## NHS-like 2 (Nhsl2), Rattus norvegicus [A0A8I5ZLN0]

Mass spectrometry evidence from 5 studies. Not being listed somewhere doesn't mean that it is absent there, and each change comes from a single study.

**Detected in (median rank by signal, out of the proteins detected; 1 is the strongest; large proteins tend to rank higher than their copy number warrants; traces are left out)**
- skeletal muscle | no. 1800 of 3400 (1 study)
- bone marrow mesenchymal stromal cells | no. 2900 of 7300 (1 study)
- spinal cord | no. 2900 of 7100 (1 study)
- lung | no. 4300 of 7600 (2 studies, 3400 to 5200)

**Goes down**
- rat INS-1E insulinoma cells | palmitate 0.4 mM (24 h) vs untreated | 1.6-fold (n=2)